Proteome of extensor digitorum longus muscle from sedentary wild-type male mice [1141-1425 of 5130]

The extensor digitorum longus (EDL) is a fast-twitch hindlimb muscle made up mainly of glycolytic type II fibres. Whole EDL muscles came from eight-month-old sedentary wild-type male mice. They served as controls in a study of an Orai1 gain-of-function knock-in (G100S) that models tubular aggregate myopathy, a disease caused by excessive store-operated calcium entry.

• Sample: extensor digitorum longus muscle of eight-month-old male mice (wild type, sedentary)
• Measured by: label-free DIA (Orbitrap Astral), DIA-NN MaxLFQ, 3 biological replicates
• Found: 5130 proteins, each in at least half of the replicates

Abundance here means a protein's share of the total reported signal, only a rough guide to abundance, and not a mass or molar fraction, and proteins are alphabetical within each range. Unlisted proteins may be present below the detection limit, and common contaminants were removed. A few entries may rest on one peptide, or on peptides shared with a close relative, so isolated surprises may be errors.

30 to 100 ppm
Abcb10 (ATP-binding cassette sub-family B member 10, mitochondrial); Abcc9 (ATP-binding cassette sub-family C member 9); Abcf2 (ATP-binding cassette sub-family F member 2); Abhd16a (Phosphatidylserine lipase ABHD16A); Acadsb (Short/branched chain specific acyl-CoA dehydrogenase, mitochondrial); Aco1 (Cytoplasmic aconitate hydratase); Acp6 (Lysophosphatidic acid phosphatase type 6); Afg1l (AFG1-like ATPase).
Alyref (THO complex subunit 4); Ankrd2 (Ankyrin repeat domain-containing protein 2); Ano10 (Anoctamin-10); Anxa1 (Annexin A1); Anxa3 (Annexin A3); Ap1b1/Ap2b1 (AP-1 complex subunit beta-1); Ap2m1 (AP-2 complex subunit mu); Ap2s1 (AP-2 complex subunit sigma).
Ap3b1 (AP-3 complex subunit beta-1); Apoa4 (Apolipoprotein A-IV); Aprt (Adenine phosphoribosyltransferase); Arih1 (E3 ubiquitin-protein ligase ARIH1); Arpc2 (Actin-related protein 2/3 complex subunit 2); Atp6v1a (V-type proton ATPase catalytic subunit A); Aup1 (Lipid droplet-regulating VLDL assembly factor AUP1); Bcam (Basal cell adhesion molecule).
Bcap29 (B-cell receptor-associated protein 29); Bckdha (2-oxoisovalerate dehydrogenase subunit alpha, mitochondrial); Bdh1 (D-beta-hydroxybutyrate dehydrogenase, mitochondrial); Bola1 (BolA-like protein 1); Bpgm (Bisphosphoglycerate mutase); Bzw2 (eIF5-mimic protein 1); C1qbp (Complement component 1 Q subcomponent-binding protein, mitochondrial); C3 (Complement C3).
Ca1 (Carbonic anhydrase 1); Camk2d (Calcium/calmodulin-dependent protein kinase type II subunit delta); Cat (Catalase); Cavin3 (Caveolae-associated protein 3); Cbr3 (Carbonyl reductase [NADPH] 3); Ccdc47 (PAT complex subunit CCDC47); Cenpv (Centromere protein V); Chmp4b (Charged multivesicular body protein 4b).
Cilp2 (Cartilage intermediate layer protein 2); Cisd3 (CDGSH iron-sulfur domain-containing protein 3, mitochondrial); Clip1 (CAP-Gly domain-containing linker protein 1); Clpp (ATP-dependent Clp protease proteolytic subunit, mitochondrial); Cltb (Clathrin light chain B); Cmpk1 (UMP-CMP kinase); Cnbp (CCHC-type zinc finger nucleic acid binding protein); Coa7 (Cytochrome c oxidase assembly factor 7).
Col11a1 (Collagen alpha-1(XI) chain); Col11a2 (Collagen alpha-2(XI) chain); Col28a1 (Collagen alpha-1(XXVIII) chain); Col2a1 (Collagen alpha-1(II) chain); Col4a2 (Collagen alpha-2(IV) chain); Col6a6 (Collagen alpha-6(VI) chain); Col9a1 (Collagen alpha-1(IX) chain); Cops3 (COP9 signalosome complex subunit 3).
Coq10b (Coenzyme Q-binding protein COQ10 homolog B, mitochondrial); Coq5 (2-methoxy-6-polyprenyl-1,4-benzoquinol methylase, mitochondrial); Cpped1 (Serine/threonine-protein phosphatase CPPED1); Crkl (Crk-like protein); Cryz (Quinone oxidoreductase); Csnk2b (Casein kinase II subunit beta); Cstf1 (Cleavage stimulation factor subunit 1); Ctbp1/Ctbp2 (C-terminal-binding protein 1).
Cul2 (Cullin-2); Cutc (Copper homeostasis protein cutC homolog); Cyb5b (Cytochrome b5 type B); Czib (CXXC motif containing zinc binding protein); Dctn1 (Dynactin subunit 1); Ddx1 (ATP-dependent RNA helicase DDX1); Ddx3x (ATP-dependent RNA helicase DDX3X); Denr (Density-regulated protein).
Dmac1 (Distal membrane-arm assembly complex protein 1); Dnaja3 (DnaJ homolog subfamily A member 3, mitochondrial); Dnaja4 (DnaJ homolog subfamily A member 4); Dnajb5 (DnaJ homolog subfamily B member 5); Dnajc11 (DnaJ homolog subfamily C member 11); Dnajc3 (DnaJ homolog subfamily C member 3); Dnase1l1 (Deoxyribonuclease-1-like 1); Dnttip2 (Deoxynucleotidyltransferase terminal-interacting protein 2).
Dusp29 (Dual specificity phosphatase 29); Dync1i2 (Cytoplasmic dynein 1 intermediate chain 2); Dynll1/Dynll2 (Dynein light chain 1, cytoplasmic); Ecpas (Proteasome adapter and scaffold protein ECM29); Edc3 (Enhancer of mRNA-decapping protein 3); Edf1 (Endothelial differentiation-related factor 1); Ehd4 (EH domain-containing protein 4); Eif2s2 (Eukaryotic translation initiation factor 2 subunit 2).
Eif3a (Eukaryotic translation initiation factor 3 subunit A); Eif3b (Eukaryotic translation initiation factor 3 subunit B); Eif3c (Eukaryotic translation initiation factor 3 subunit C); Eif3f (Eukaryotic translation initiation factor 3 subunit F); Eif3l (Eukaryotic translation initiation factor 3 subunit L); Eif4e (Eukaryotic translation initiation factor 4E); Eif4g2 (Eukaryotic translation initiation factor 4 gamma 2); Eif4h (Eukaryotic translation initiation factor 4H).
Emc1 (ER membrane protein complex subunit 1); Emc6 (ER membrane protein complex subunit 6); Emc7 (Endoplasmic reticulum membrane protein complex subunit 7); Emilin1 (EMILIN-1); Epb41 (Protein 4.1); Epdr1 (Mammalian ependymin-related protein 1); Ephx2 (Bifunctional epoxide hydrolase 2); Fahd2a (Oxaloacetate tautomerase Fahd2a, mitochondrial).
Farsb (Phenylalanine--tRNA ligase beta subunit); Fermt2 (Fermitin family homolog 2); Fetub (Fetuin-B); Fn3k (Fructosamine-3-kinase); Fsd2 (Fibronectin type III and SPRY domain-containing protein 2); Fxr2 (RNA-binding protein FXR2); G3bp1 (Ras GTPase-activating protein-binding protein 1); Get3 (ATPase GET3).
Gfm1 (Elongation factor G, mitochondrial); Ggct (Gamma-glutamylcyclotransferase); Ghitm (Growth hormone-inducible transmembrane protein); Glod4 (Glyoxalase domain-containing protein 4); Glrx (Glutaredoxin-1); Gmps (GMP synthase [glutamine-hydrolyzing]); Gnai1/Gnai2/Gnai3 (Guanine nucleotide-binding protein G(i) subunit alpha-1); Gnai2 (Guanine nucleotide-binding protein G(i) subunit alpha-2).
Gnas (Guanine nucleotide-binding protein G(s) subunit alpha isoforms XLas); Gnb1/Gnb2 (Guanine nucleotide-binding protein G(I)/G(S)/G(T) subunit beta-1); Gnb2 (Guanine nucleotide-binding protein G(I)/G(S)/G(T) subunit beta-2); Gphn (Gephyrin); Gpt2 (Alanine aminotransferase 2); Grb2 (Growth factor receptor-bound protein 2); Hdhd5 (Haloacid dehalogenase-like hydrolase domain-containing 5); Hif1an (Hypoxia-inducible factor 1-alpha inhibitor).
Hnrnpdl (Heterogeneous nuclear ribonucleoprotein D-like); Hnrnph1/Hnrnph2 (Heterogeneous nuclear ribonucleoprotein H); Hnrnpu (Heterogeneous nuclear ribonucleoprotein U); Hsd17b4 (Peroxisomal multifunctional enzyme type 2); Hspa12b (Heat shock 70 kDa protein 12B); Htra2 (Serine protease HTRA2, mitochondrial); Ighm (Immunoglobulin heavy constant mu); Impdh2 (Inosine-5'-monophosphate dehydrogenase 2).
Inmt (Indolethylamine N-methyltransferase); Kars1 (Lysine--tRNA ligase); Klhl31 (Kelch-like protein 31); Kpna1 (Importin subunit alpha-5); L2hgdh (L-2-hydroxyglutarate dehydrogenase, mitochondrial); Lactb (Serine beta-lactamase-like protein LACTB, mitochondrial); Lactb2 (Endoribonuclease LACTB2); Lama4 (Laminin subunit alpha-4).
Lancl1 (Glutathione S-transferase LANCL1); Lasp1 (LIM and SH3 domain protein 1); Lbr (Delta(14)-sterol reductase LBR); Lcp1/Pls3 (Plastin-2); Lmo7 (LIM domain only 7); Lmod3 (Leiomodin-3); Lrpap1 (Alpha-2-macroglobulin receptor-associated protein); Lrrc59 (Leucine-rich repeat-containing protein 59).
Lypla2 (Acyl-protein thioesterase 2); Maoa (Amine oxidase [flavin-containing] A); Mapk1 (Mitogen-activated protein kinase 1); Mapkapk2/Mapkapk3 (MAP kinase-activated protein kinase 2); Mars2 (Methionine--tRNA ligase, mitochondrial); Mcee (Methylmalonyl-CoA epimerase, mitochondrial); Metap2 (Methionine aminopeptidase 2); Mfn1 (Mitofusin-1).
Mlip (Muscular LMNA-interacting protein); Mob4 (MOB-like protein phocein); Mospd1 (Motile sperm domain-containing protein 1); Mrpl12 (Large ribosomal subunit protein bL12m); Mrpl17 (Large ribosomal subunit protein bL17m); Msra (Mitochondrial peptide methionine sulfoxide reductase); Mtx1 (Metaxin-1); Myl10 (Myosin regulatory light chain 10).
Myl6b (Myosin light chain 6B); Myo1c (Unconventional myosin-Ic); Myorg (Myogenesis-regulating glycosidase); Napa (Alpha-soluble NSF attachment protein); Ncbp3 (Nuclear cap-binding protein subunit 3); Ncln (BOS complex subunit NCLN); Ndufa1 (NADH dehydrogenase [ubiquinone] 1 alpha subcomplex subunit 1); Nedd4 (E3 ubiquitin-protein ligase NEDD4).
Nek7 (Serine/threonine-protein kinase Nek7); Nexn (Nexilin); Nfs1 (Cysteine desulfurase); Nid2 (Nidogen-2); Nlrx1 (NLR family member X1); Nomo1 (BOS complex subunit NOMO1); Nploc4 (Nuclear protein localization protein 4 homolog); Nqo1 (NAD(P)H dehydrogenase [quinone] 1).
Nrap (Nebulin-related-anchoring protein); Nt5c1a (Cytosolic 5'-nucleotidase 1A); Nudt16 (U8 snoRNA-decapping enzyme); Nudt2 (Bis(5'-nucleosyl)-tetraphosphatase [asymmetrical]); Nup85 (Nuclear pore complex protein Nup85); Ociad2 (OCIA domain-containing protein 2); Osbp (Oxysterol-binding protein 1); Oxa1l (Mitochondrial inner membrane protein OXA1L).
Pdcd5 (Programmed cell death protein 5); Pdcd6ip (Programmed cell death 6-interacting protein); Pdxk (Pyridoxal kinase); Pecam1 (Platelet endothelial cell adhesion molecule); Pfkfb1 (6-phosphofructo-2-kinase/fructose-2,6-bisphosphatase 1); Pgam1 (Phosphoglycerate mutase 1); Pgm5 (Phosphoglucomutase-like protein 5); Plg (Plasminogen).
Pmm1/Pmm2 (Phosphomannomutase 1); Pmpca (Mitochondrial-processing peptidase subunit alpha); Pmpcb (Mitochondrial-processing peptidase subunit beta); Ppp1r12b (Protein phosphatase 1 regulatory subunit 12B); Ppp2r5a (Serine/threonine-protein phosphatase 2A 56 kDa regulatory subunit alpha isoform); Ppp5c (Serine/threonine-protein phosphatase 5); Preb (Guanine nucleotide-exchange factor SEC12); Prkar1a (cAMP-dependent protein kinase type I-alpha regulatory subunit).
Prune1 (Exopolyphosphatase PRUNE1); Psmb4 (Proteasome subunit beta type-4); Psmd1 (26S proteasome non-ATPase regulatory subunit 1); Psmd4 (26S proteasome non-ATPase regulatory subunit 4); Psmd5 (26S proteasome non-ATPase regulatory subunit 5); Psmd9 (26S proteasome non-ATPase regulatory subunit 9); Psme2 (Proteasome activator complex subunit 2); Pter (N-acetyltaurine hydrolase).
Ptpn11 (Tyrosine-protein phosphatase non-receptor type 11); Q8VE95 (UPF0598 protein C8orf82 homolog); Rab14 (Ras-related protein Rab-14); Rab3gap1 (Rab3 GTPase-activating protein catalytic subunit); Rad23a/Rad23b (UV excision repair protein RAD23 homolog A); Rbmx (RNA-binding motif protein, X chromosome); Rheb (GTP-binding protein Rheb); Rnf123 (E3 ubiquitin-protein ligase RNF123).
Rpl19 (Large ribosomal subunit protein eL19); Rpl26 (Large ribosomal subunit protein uL24); Rpl37a (Large ribosomal subunit protein eL43); Rplp2 (Large ribosomal subunit protein P2); Rps21 (Small ribosomal subunit protein eS21); Rtn3 (Reticulon-3); Rtn4ip1 (NAD(P)H oxidoreductase RTN4IP1, mitochondrial); RTRAF (RNA transcription, translation and transport factor protein).
S100a4 (Protein S100-A4); Sccpdh (Saccharopine dehydrogenase-like oxidoreductase); Scn1b (Sodium channel regulatory subunit beta-1); Sec11a (Signal peptidase complex catalytic subunit SEC11A); Sec14l2 (SEC14-like protein 2); Sec61b (Protein transport protein Sec61 subunit beta); Septin2 (Septin-2); Serpinh1 (Serpin H1).
Setd7 (Histone-lysine N-methyltransferase SETD7); Sirt2 (NAD-dependent protein deacetylase sirtuin-2); Skp1 (S-phase kinase-associated protein 1); Slc4a1 (Band 3 anion transport protein); Smtn (Smoothelin); Snd1 (Staphylococcal nuclease domain-containing protein 1); Snu13 (NHP2-like protein 1); Srp9 (Signal recognition particle 9 kDa protein).
Srpra (Signal recognition particle receptor subunit alpha); Srsf3 (Serine/arginine-rich splicing factor 3); Ssbp1 (Single-stranded DNA-binding protein, mitochondrial); Stat5a/Stat5b (Signal transducer and activator of transcription 5A); Stbd1 (Starch-binding domain-containing protein 1); Steap4 (Metalloreductase STEAP4); Stk38l (Serine/threonine-protein kinase 38-like); Stt3a (Dolichyl-diphosphooligosaccharide--protein glycosyltransferase subunit STT3A).
Sugt1 (Protein SGT1 homolog); Sun2 (SUN domain-containing protein 2); Tagln2 (Transgelin-2); Tars1 (Threonine--tRNA ligase 1, cytoplasmic); Tgfbi (Transforming growth factor-beta-induced protein ig-h3); Them6 (Protein THEM6); Tln1/Tln2 (Talin-1); Tln2 (Talin-2).
Tma7 (Translation machinery-associated protein 7); Tmem223 (Transmembrane protein 223); Tom1 (Target of Myb1 membrane trafficking protein); Tpd52l2 (Tumor protein D54); Tpm4 (Tropomyosin alpha-4 chain); Twf2 (Twinfilin-2); Txlnb (Beta-taxilin); Txndc5 (Thioredoxin domain-containing protein 5).
Uba3 (NEDD8-activating enzyme E1 catalytic subunit); Ube2o ((E3-independent) E2 ubiquitin-conjugating enzyme UBE2O); Ubl5 (Ubiquitin-like protein 5); Ubr4 (E3 ubiquitin-protein ligase UBR4); Uqcc2 (Ubiquinol-cytochrome c reductase complex assembly factor 2); Uso1 (General vesicular transport factor p115); Usp5 (Ubiquitin carboxyl-terminal hydrolase 5); Usp9x (Ubiquitin carboxyl-terminal hydrolase 9X).
Vars1 (Valine--tRNA ligase); Vbp1 (Prefoldin subunit 3); Vps25 (Vacuolar protein-sorting-associated protein 25); Wars1 (Tryptophan--tRNA ligase, cytoplasmic); Ykt6 (Synaptobrevin homolog YKT6).